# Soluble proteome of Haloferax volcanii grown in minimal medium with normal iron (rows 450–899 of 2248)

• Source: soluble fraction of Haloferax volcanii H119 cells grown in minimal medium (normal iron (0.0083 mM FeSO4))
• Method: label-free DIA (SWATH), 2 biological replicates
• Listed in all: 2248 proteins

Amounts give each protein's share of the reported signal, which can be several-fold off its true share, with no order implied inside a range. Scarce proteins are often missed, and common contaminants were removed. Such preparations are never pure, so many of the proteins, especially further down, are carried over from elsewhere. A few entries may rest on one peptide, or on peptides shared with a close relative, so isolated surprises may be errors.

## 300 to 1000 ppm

| gene name | name |
| --- | --- |
| acd5 | acyl-CoA dehydrogenase |
| acs4 | acyl-CoA synthetase |
| acs9 | acyl-CoA synthetase |
| ahbB | siroheme decarboxylase AhbB |
| apbC1 | Fe-S cluster carrier protein ApbC |
| arcS | Archaeosine synthase |
| arf1 | peptide chain release factor aRF-1 |
| arfA | GTP cyclohydrolase 3 |
| argE | probable |
| argH | argininosuccinate lyase |
| aroD1 | 3-dehydroquinate dehydratase |
| aroE | shikimate dehydrogenase (nonfunctional |
| aroQ | chorismate mutase |
| asd | aspartate-semialdehyde dehydrogenase |
| aspC2 | pyridoxal phosphate-dependent aminotransferase |
| atpD1 | A-type ATP synthase subunit D |
| atpI | A-type ATP synthase subunit I |
| bcp1 | peroxiredoxin |
| cbiH1 | cobalt-factor-III C17-methyltransferase |
| cbiX2 | sirohydrochlorin cobaltochelatase |
| cdc48a | AAA-type ATPase (CDC48 subfamily |
| cetZ1 | Tubulin-like protein CetZ1 |
| cmk | cytidylate kinase |
| cysK2 | cysteine synthase |
| cysS | cysteine--tRNA ligase |
| dapB | 4-hydroxy-tetrahydrodipicolinate reductase |
| dph5 | diphthine synthase |
| ftsY | Signal recognition particle receptor FtsY |
| gdhA2 | glutamate dehydrogenase (NADP |
| gdoA | gentisate 1,2-dioxygenase |
| glpB1 | glycerol-3-phosphate dehydrogenase subunit B |
| glpR | HTH-type transcriptional regulator GlpR |
| gltS | glutamate--tRNA(Glu/Gln)ligase |
| gpdA1 | Anaerobic glycerol-3-phosphate dehydrogenase subunit A1 |
| gptA2 | probable phosphoribosyltransferase |
| grx4 | glutaredoxin |
| gyrB | DNA gyrase subunit B |
| hdrA | Dihydrofolate reductase HdrA |
| hmgA | 3-hydroxy-3-methylglutaryl-coenzyme A reductase |
| hmgB | Hydroxymethylglutaryl-CoA synthase |
| hsp20A | Hsp20-type molecular chaperone |
| hstA | archaeal histone |
| hts | thymidylate synthase |
| HVO_0027 | ferritin domain protein |
| HVO_0035 | stomatin family protein |
| HVO_0127 | UPF0201 family protein |
| HVO_0179 | Lrp/AsnC family transcription regulator / TrkA domain protein |
| HVO_0228 | ParA domain protein |
| HVO_0387 | Uncharacterized protein |
| HVO_0400 | DUF5611 domain protein |
| HVO_0431 | HAD superfamily hydrolase |
| HVO_0487 | FMN-binding domain protein |
| HVO_0568 | TrmB family transcription regulator |
| HVO_0571 | Glyoxalase domain protein |
| HVO_0575 | homolog to NAD-dependent epimerase/dehydratase |
| HVO_0725 | probable oxidoreductase (short-chain dehydrogenase family) |
| HVO_0767 | small CPxCG-related zinc finger protein |
| HVO_0769 | TRAM domain protein |
| HVO_0826 | peptidase M42 family protein |
| HVO_0829 | peptidase S9 family protein |
| HVO_0880 | Phosphoserine phosphatase |
| HVO_0884 | probable oxidoreductase (aldo-keto reductase family protein) |
| HVO_0908 | Cox cluster protein |
| HVO_0995 | Glycerophosphoryl diester phosphodiesterase membrane domain-containing protein |
| HVO_1008 | GFO family oxidoreductase |
| HVO_1022 | NamA family oxidoreductase |
| HVO_1072 | HGPRTase-like protein 1 |
| HVO_1079 | homolog to sulfate adenylyltransferase small subunit |
| HVO_1164 | HD family hydrolase |
| HVO_1245 | thioredoxin domain protein |
| HVO_1309 | peptidase M24 family protein (homolog to Xaa-Pro dipeptidase) |
| HVO_1340 | probable glycosyltransferase, type 1 |
| HVO_1360 | TrmB family transcription regulator |
| HVO_1381 | probable methyltransferase |
| HVO_1389 | probable S-adenosylmethionine-dependent methyltransferase |
| HVO_1395 | M20 family amidohydrolase (homolog to indole-3-acetyl-aspartate hydrolase) |
| HVO_1438 | YneT family protein |
| HVO_1475 | probable rRNA methyltransferase |
| HVO_1536 | phosphoglycolate phosphatase |
| HVO_1588 | cupin 2 barrel domain protein |
| HVO_1593 | PAC2 family protein |
| HVO_1625 | Uncharacterized protein |
| HVO_1691 | PRC domain protein |
| HVO_1715 | probable S-adenosylmethionine-dependent methyltransferase |
| HVO_1822 | UspA domain protein |
| HVO_1823 | UspA domain protein |
| HVO_1869 | Uncharacterized protein |
| HVO_1894 | DUF5808 domain-containing protein |
| HVO_1925 | probable GTP-binding protein |
| HVO_1973 | Uncharacterized protein |
| HVO_2011 | Uncharacterized protein |
| HVO_2040 | GalE family epimerase/dehydratase |
| HVO_2203 | Uncharacterized protein |
| HVO_2298 | GTP cyclohydrolase 1 domain protein |
| HVO_2333 | Aspartate kinase |
| HVO_2350 | YyaL family protein |
| HVO_2421 | cro/C1 family transcription regulator |
| HVO_2423 | GNAT family acetyltransferase |
| HVO_2495 | DUF106 family protein |
| HVO_2606 | PQQ repeat protein |
| HVO_2638 | homolog to dipeptide epimerase |
| HVO_2708 | YfiH family protein |
| HVO_2759 | peptidase M42 family protein |
| HVO_2813 | RimK family protein |
| HVO_2860 | DUF181 family protein |
| HVO_2916 | probable oxidoreductase (short-chain dehydrogenase family) |
| HVO_3009 | UspA domain protein |
| HVO_A0084 | amidohydrolase domain protein |
| HVO_A0087 | fumarylacetoacetase family protein |
| HVO_A0229 | CBS domain protein |
| HVO_A0268 | class II aldolase (homolog to L-fuculose-phosphate aldolase) |
| HVO_A0288 | probable oxidoreductase (short-chain dehydrogenase family) |
| HVO_A0301 | probable polysaccharide deacetylase |
| HVO_A0306 | pyridoxal phosphate-dependent aminotransferase |
| HVO_A0388 | Lrp/AsnC family transcription regulator |
| HVO_A0545 | TetR family transcription regulator |
| HVO_A0571 | isochorismatase family protein |
| HVO_B0066 | Lrp/AsnC family transcription regulator |
| HVO_B0095 | UspA domain protein |
| HVO_B0130 | DUF296 family protein |
| HVO_B0143 | receiver/sensor box histidine kinase |
| HVO_B0248 | probable oxidoreductase (short-chain dehydrogenase family) |
| HVO_B0324 | DUF362 domain-containing protein |
| HVO_B0352 | cupin 2 barrel domain protein |
| ileS | isoleucine--tRNA ligase |
| ilvN | acetolactate synthase small subunit |
| kdgA1 | 2-dehydro-3-deoxy-phosphogluconate aldolase, bacterial-type |
| kdgA3 | 2-dehydro-3-deoxy-phosphogluconate aldolase, bacterial-type |
| leuS | leucine--tRNA ligase |
| lsm | RNA-binding protein Lsm |
| ltaE | threonine aldolase |
| lysS | lysine--tRNA ligase |
| maeB2 | malate dehydrogenase (oxaloacetate-decarboxylating |
| mch | probable methenyltetrahydrofolate cyclohydrolase |
| moeA1 | molybdopterin molybdenumtransferase |
| mtaD | 5-methylthioadenosine/S-adenosylhomocysteine deaminase |
| mtfK1 | FKBP-type peptidylprolyl isomerase |
| nadM | nicotinamide-nucleotide adenylyltransferase |
| ndh2 | probable NADH dehydrogenase |
| nolA | arNOG06768 family NADH-binding domain protein |
| nuoA | NADH dehydrogenase-like complex subunit A |
| oadhB1 | 2-oxo-3-methylvalerate dehydrogenase E1 component beta subunit |
| pat2 | GNAT family acetyltransferase Pat2 |
| pccB2 | propionyl-CoA carboxylase carboxyltransferase component |
| pelA | mRNA surveillance protein pelota |
| pepB1 | aminopeptidase (homolog to leucyl aminopeptidase / aminopeptidase T |
| pepF | oligoendopeptidase PepF |
| pfdB | prefoldin beta subunit |
| pheT | phenylalanine--tRNA ligase beta subunit |
| phnE1 | ABC-type transport system permease protein (probable substrate phosphate/phosphonate |
| phoU2 | PhoU domain protein |
| phoU3 | PhoU domain protein |
| pmm3 | phosphohexomutase (phosphoglucomutase / phosphomannomutase |
| pncB | nicotinate phosphoribosyltransferase |
| prkA2 | probable PrkA-type serine/threonine protein kinase |
| prsA | ribose-phosphate pyrophosphokinase |
| purK | 5-(carboxyamino)imidazole ribonucleotide synthase |
| pyrB | aspartate carbamoyltransferase catalytic subunit |
| pyrI | aspartate carbamoyltransferase regulatory subunit |
| qor1 | NADPH:quinone reductase |
| rad50 | DNA double-strand break repair Rad50 ATPase |
| ribE | riboflavin synthase |
| rlmE | 23S rRNA (uridine-2'-O-) methyltransferase |
| rpa2 | replication protein A |
| rpap1 | rpa-associated protein |
| rpl29 | 50S ribosomal protein L29 |
| rps24e | 30S ribosomal protein S24e |
| rps27e | 30S ribosomal protein S27e |
| samp1 | Small archaeal modifier protein 1 |
| sdhA | succinate dehydrogenase subunit A |
| sdhC | succinate dehydrogenase subunit C |
| secD | Protein-export membrane protein SecD |
| secG | protein translocase subunit SecG |
| sga1 | probable glucoamylase |
| srp54 | Signal recognition particle 54 kDa protein |
| suhB2 | probable inositol-1(or 4)-monophosphatase / fructose-1,6-bisphosphatase, archaeal-type |
| tfb5 | transcription initiation factor TFB |
| top6A | DNA topoisomerase 6 subunit A |
| top6B | DNA topoisomerase 6 subunit B |
| trkA2 | TrkA domain protein |
| trm112 | methyltransferase activator Trm112 |
| trmB1 | TrmB family transcription regulator |
| trpS1 | tryptophan--tRNA ligase |
| trxA2 | thioredoxin |
| trxB3 | thioredoxin-disulfide reductase |
| tsgA11 | ABC-type transport system periplasmic substrate-binding protein (probable substrate sugar |
| tyrS | tyrosine--tRNA ligase |
| udp1 | uridine phosphorylase |
| upp | uracil phosphoribosyltransferase |
| valS | valine--tRNA ligase |
| xacF | Alpha-ketoglutarate semialdehyde dehydrogenase |
| ybaK | YbaK domain protein |

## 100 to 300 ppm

| gene | description |
| --- | --- |
| acaB1 | acetyl-CoA C-acetyltransferase |
| acaB2 | acetyl-CoA C-acetyltransferase catalytic subunit |
| acaB3 | acetyl-CoA C-acyltransferase |
| acd2 | acyl-CoA dehydrogenase |
| acd4 | acyl-CoA dehydrogenase |
| aceB2 | bifunctional malyl-CoA synthase / malyl-CoA thioesterase |
| acs3 | acyl-CoA synthetase |
| acyP | acylphosphatase |
| adh2 | alcohol dehydrogenase (NADP |
| adk2 | probable adenylate kinase |
| agl13 | Probable low-salt glycan biosynthesis epimerase Agl13 |
| agl8 | Low-salt glycan biosynthesis protein Agl8 |
| aglB | Dolichyl-monophosphooligosaccharide--protein glycotransferase AglB |
| aglF | UTP--glucose-1-phosphate uridylyltransferase AglF |
| aglG | Glucosyl-dolichyl phosphate glucuronosyltransferase |
| ahbA | siroheme decarboxylase AhbA |
| ala | alanine dehydrogenase |
| aldH1 | aldehyde dehydrogenase |
| atpE | A-type ATP synthase subunit E |
| bcp3 | peroxiredoxin |
| birA | HTH domain protein / biotin--[acetyl-CoA-carboxylase] ligase |
| cadA | P-type transport ATPase (probable substrate zinc/cadmium |
| cas5 | CRISPR-associated protein Cas5 |
| cbiA | cobyrinate a,c-diamide synthase |
| cbiC | cobalt-precorrin-8 methylmutase |
| cdc48c | AAA-type ATPase (CDC48 subfamily |
| cetZ2 | Tubulin-like protein CetZ2 |
| cetZ5 | Tubulin-like protein CetZ5 |
| cetZ6 | Tubulin-like protein CetZ6 |
| cgi121 | KEOPS complex subunit Cgi121 |
| cofD | 2-phospho-L-lactate transferase |
| cysK1 | cysteine synthase |
| dacZ | Diadenylate cyclase |
| dnaG | DNA primase DnaG |
| dph6 | diphthine--ammonia ligase |
| dppA12 | ABC-type transport system periplasmic substrate-binding protein (probable substrate dipeptide/oligopeptide |
| dppA7 | ABC-type transport system periplasmic substrate-binding protein (probable substrate dipeptide/oligopeptide |
| drg | GTP-binding protein Drg |
| endA | tRNA-splicing endonuclease |
| engB | probable GTP-binding protein EngB |
| fadA3 | enoyl-CoA hydratase |
| fen1 | flap endonuclease Fen1 |
| folP2 | dihydropteroate synthase |
| gldA | glycerol-1-phosphate dehydrogenase (NAD(P |
| graD3 | sugar nucleotidyltransferase |
| grx1 | glutaredoxin |
| ham1 | XTP/dITP diphosphatase |
| hcpE | DUF5059 domain / halocyanin domain protein |
| hef | ATP-dependent RNA helicase/nuclease Hef |
| hemC | hydroxymethylbilane synthase (porphobilinogen deaminase |
| hflX | ribosome-associating GTPase HflX |
| hisC | Histidinol-phosphate aminotransferase |
| hutH | histidine ammonia-lyase |
| hutU | urocanate hydratase |
| HVO_0019 | probable S-adenosylmethionine-dependent methyltransferase (homolog to 24-sterol C-methyltransferase) |
| HVO_0052 | probable Kef-type transport system accessory protein |
| HVO_0056 | Uncharacterized protein |
| HVO_0064 | DUF296 family protein |
| HVO_0083 | GlnK-type ammonia transport regulator |
| HVO_0085 | GlnK-type ammonia transport regulator |
| HVO_0128 | UPF0200 family protein |
| HVO_0255 | polyamine aminopropyltransferase |
| HVO_0296 | probable oxidoreductase (short-chain dehydrogenase family) |
| HVO_0397 | homolog to glycine cleavage system protein T |
| HVO_0469 | AstE domain protein |
| HVO_0476 | UCP015877 family protein |
| HVO_0491 | FMN-binding domain protein |
| HVO_0508 | Uncharacterized protein |
| HVO_0609 | beta-lactamase domain protein |
| HVO_0612 | UspA domain protein |
| HVO_0626 | Uncharacterized protein |
| HVO_0711 | Helix-hairpin-helix domain-containing protein |
| HVO_0736 | DUF302 family protein |
| HVO_0773 | probable S-adenosylmethionine-dependent methyltransferase |
| HVO_0775 | amidohydrolase domain protein |
| HVO_0832 | alpha/beta hydrolase fold protein |
| HVO_0843 | Uncharacterized protein |
| HVO_0931 | UspA domain protein |
| HVO_0948 | UspA domain protein |
| HVO_0966 | Ribose 1,5-bisphosphate isomerase |
| HVO_0990 | DHH/RecJ family phosphoesterase |
| HVO_1036 | cupin 2 barrel domain protein |
| HVO_1041 | beta-lactamase domain protein |
| HVO_1102 | DUF88 family protein |
| HVO_1166 | CRM domain protein |
| HVO_1238 | probable oxidoreductase (aldo-keto reductase family protein) |
| HVO_1249 | DUF54 family protein |
| HVO_1271 | receiver box response regulator |
| HVO_1311 | probable oxidoreductase (short-chain dehydrogenase family) |
| HVO_1368 | beta-lactamase domain protein |
| HVO_1407 | HTH domain protein |
| HVO_1437 | Recombinase RecA |
| HVO_1457 | glycoside hydrolase domain protein |
| HVO_1491 | HAD superfamily hydrolase |
| HVO_1492 | Uncharacterized protein |
| HVO_1513 | beta-lactamase domain protein |
| HVO_1534 | probable S-adenosylmethionine-dependent methyltransferase |
| HVO_1553 | glycerate 2-kinase |
| HVO_1568 | alpha/beta hydrolase fold protein |
| HVO_1576 | GalE family epimerase/dehydratase |
| HVO_1608 | GTP-binding protein |
| HVO_1611 | Uncharacterized protein |
| HVO_1613 | Dolichyl-phosphate hexose transferase HVO_1613 |
| HVO_1685 | Alpha/beta hydrolase fold protein |
| HVO_1690 | DHH/RecJ family phosphoesterase |
| HVO_1745 | Uncharacterized protein |
| HVO_1746 | DUF2800 family protein |
| HVO_1752 | Lrp/AsnC family transcription regulator |
| HVO_1783 | DUF7119 domain-containing protein |
| HVO_1810 | PaaI family protein |
| HVO_1820 | UspA domain protein |
| HVO_1825 | Uncharacterized protein |
| HVO_1853 | UspA domain protein |
| HVO_1856 | Alpha hydrolase |
| HVO_1863 | DUF7123 domain-containing protein |
| HVO_1888 | Putative ABC transporter anion-binding protein HVO_1888 |
| HVO_1918 | beta-lactamase domain protein |
| HVO_1949 | Uncharacterized protein |
| HVO_1981 | Twin-arginine translocation signal domain-containing protein |
| HVO_2082 | CARDB domain-containing protein |
| HVO_2091 | pyridoxal phosphate-dependent aminotransferase |
| HVO_2115 | probable oxidoreductase (aldo-keto reductase family protein) |
| HVO_2187 | TIGR01210 family protein |
| HVO_2213 | Uncharacterized protein |
| HVO_2256 | DUF262 family protein |
| HVO_2266 | Uncharacterized protein |
| HVO_2347 | DUF7124 domain-containing protein |
| HVO_2349 | TrmB family transcription regulator |
| HVO_2366 | UspA domain protein |
| HVO_2369 | NurA domain protein |
| HVO_2371 | DUF7993 domain-containing protein |
| HVO_2409 | NikR family transcription regulator |
| HVO_2412 | Lrp/AsnC family transcription regulator |
| HVO_2430 | ABC-type transport system ATP-binding protein (probable substrate glutamine/glutamate/polar amino acids) |
| HVO_2435 | peptidase M24 family protein |
| HVO_2448 | probable oxidoreductase (aldo-keto reductase family protein) |
| HVO_2449 | DUF1684 family protein |
| HVO_2468 | probable oxidoreductase (short-chain dehydrogenase family) |
| HVO_2483 | amidohydrolase domain protein |
| HVO_2501 | alpha/beta hydrolase fold protein |
| HVO_2510 | GNAT family acetyltransferase |
| HVO_2519 | DUF7115 domain-containing protein |
| HVO_2533 | PGF-CTERM sorting domain-containing protein |
| HVO_2565 | DUF171 family protein |
| HVO_2629 | HTR-like protein |
| HVO_2663 | probable oxidoreductase (aldo-keto reductase family protein) |
| HVO_2684 | UspA domain protein |
| HVO_2702 | alpha/beta hydrolase fold protein |
| HVO_2710 | homolog to archaease |
| HVO_2770 | DUF2342 family protein |
| HVO_2796 | Uncharacterized protein |
| HVO_2869 | PadR family transcription regulator |
| HVO_2886 | GNAT family acetyltransferase |
| HVO_A0048 | Amphi-Trp domain-containing protein |
| HVO_A0119 | cyclase family protein |
| HVO_A0161 | TetR family transcription regulator |
| HVO_A0266 | IclR family transcription regulator |
| HVO_A0307 | Lrp/AsnC family transcription regulator |
| HVO_A0335 | DUF1028 family protein |
| HVO_A0485 | pyridoxal phosphate-dependent aminotransferase |
| HVO_A0498 | Uncharacterized protein |
| HVO_A0523 | UPF0219 family protein |
| HVO_A0547 | DUF1028 family protein |
| HVO_A0605 | F420-dependent NADP oxidoreductase family protein |
| HVO_A0618 | flavin-dependent pyridine nucleotide oxidoreductase (homolog to coenzyme A disulfide reductase) |
| HVO_A0631 | DUF7964 domain-containing protein |
| HVO_B0025 | oxidoreductase (homolog to zinc-containing alcohol dehydrogenase) |
| HVO_B0026 | probable oxidoreductase (short-chain dehydrogenase family) |
| HVO_B0031 | probable oxidoreductase (short-chain dehydrogenase family) |
| HVO_B0047 | ABC-type transport system periplasmic substrate-binding protein |
| HVO_B0064 | CbtA family protein |
| HVO_B0085 | glycoside hydrolase domain protein |
| HVO_B0102 | glycoside hydrolase domain protein |
| HVO_B0151 | NikR family transcription regulator |
| HVO_B0154 | receiver/sensor box histidine kinase |
| HVO_B0183 | probable amino acid racemase (homolog to homoserine racemase) |
| HVO_B0198 | ABC-type transport system periplasmic substrate-binding protein |
| HVO_B0287 | TRAM domain protein |
| HVO_B0300 | Uricase |
| HVO_C0042 | helicase domain protein |
| HVO_C0067 | FAD-dependent oxidoreductase |
| iscU | iron-sulfur cluster assembly protein |
| khk | Ketohexokinase |
| ksgA | ribosome biogenesis protein KsgA, 16S rRNA-methylating |
| livJ5 | ABC-type transport system periplasmic substrate-binding protein (probable substrate branched-chain amino acids |
| malQ | 4-alpha-glucanotransferase |
| metB2 | cystathionine synthase/lyase (cystathionine gamma-synthase, cystathionine gamma-lyase, cystathionine beta-lyase |
| metXA | Homoserine O-acetyltransferase |
| minD4 | MinD/ParA domain protein |
| mmcA2 | methylmalonyl-CoA mutase subunit A |
| moaE | Probable molybdopterin synthase |
| moeA2 | molybdopterin molybdenumtransferase |
| moxR1 | AAA-type ATPase (MoxR subfamily |
| mptA | GTP cyclohydrolase MptA |
| mscS1 | mechanosensitive channel protein MscS |
| mvk | mevalonate kinase |
| nac | nascent polypeptide-associated complex protein |
| nnrDE | bifunctional NAD(P) H-hydrate repair enzyme Nnr |
| nuoB | NADH dehydrogenase-like complex subunit B |
| nuoL | NADH dehydrogenase-like complex subunit L |
| oadhA1 | 2-oxo-3-methylvalerate dehydrogenase E1 component alpha subunit |
| oadhA3 | 2-oxoacid dehydrogenase E1 component alpha subunit |
| oadhA4 | probable branched-chain amino acid dehydrogenase E1 component alpha subunit |
| oadhB3 | 2-oxoacid dehydrogenase E1 component beta subunit |
| pan1 | Proteasome-activating nucleotidase 1 |
| parA1 | ParA domain protein |
| pchB | PhoU/TrkA-C domain protein |
| pdxA | probable D-threonate 4-phosphate dehydrogenase |
| pdxT | pyridoxal 5'-phosphate synthase subunit PdxT |
| pgi | glucose-6-phosphate isomerase |
| pheS | phenylalanine--tRNA ligase alpha subunit |
| polB1 | DNA-directed DNA polymerase B (intein-containing |
| ppiA | CYPL-type peptidylprolyl isomerase |
| ptfB | PTS system fructose-specific EIIB component |
| ptsH3 | phosphocarrier protein HPr |
| purE | N5-carboxyaminoimidazole ribonucleotide mutase |
| purE2 | LarB family protein |
| pyrF | orotidine-5'-phosphate decarboxylase |
| qor2 | NADPH:quinone reductase |
| qor4 | NADPH:quinone reductase |
| radB | DNA repair and recombination protein RadB |
| rfcB | replication factor C large subunit |
| rfcC | replication factor C small subunit |
| rio1 | RIO-type serine/threonine-protein kinase Rio1 |
| rio2 | RIO-type serine/threonine protein kinase Rio2 |
| rmeM | type I restriction-modification system DNA-methyltransferase RmeM |
| rmeR | type I site-specific deoxyribonuclease subunit RmeR |
| rnp2 | ribonuclease P protein component 2 |
| rpoF | DNA-directed RNA polymerase subunit F |
| rpoN | DNA-directed RNA polymerase subunit N |
| rps14 | 30S ribosomal protein S14 |
| rps17e | 30S ribosomal protein S17e |
| rps6e | 30S ribosomal protein S6e |
| rtcB | tRNA-splicing ligase RtcB |
| secF | Protein-export membrane protein SecF |
| secY | Protein translocase subunit SecY |
| sepF | Cell division protein SepF |
| serA1 | probable D-2-hydroxyacid dehydrogenase |
| serA2 | probable D-2-hydroxyacid dehydrogenase |
| serB | phosphoserine phosphatase |
| sirA | uroporphyrin-III C-methyltransferase |
| soxA2 | sarcosine oxidase |
| srp19 | Signal recognition particle 19 kDa protein |
| suhB1 | probable inositol-1(or 4)-monophosphatase / fructose-1,6-bisphosphatase, archaeal-type |
| suhB3 | probable inositol-1(or 4)-monophosphatase / fructose-1,6-bisphosphatase, archaeal-type |
| tdk | thymidine kinase |
| tfb2 | Transcription initiation factor IIB 2 |
| tfb6 | transcription initiation factor TFB |
| thrB | homoserine kinase |
| tif6 | translation initiation factor aIF-6 |
| tmk | thymidylate kinase |
| traB | TraB family protein |
| trm1 | tRNA (guanine(26)-2)-dimethyltransferase) |
| trpC | Indole-3-glycerol phosphate synthase |
| trpY | probable repressor of tryptophan metabolism TrpY |
| tsgA1 | ABC-type transport system periplasmic substrate-binding protein (probable substrate sugar |
| udg4 | uracil-DNA glycosylase superfamily protein |
| uvrD | repair helicase UvrD |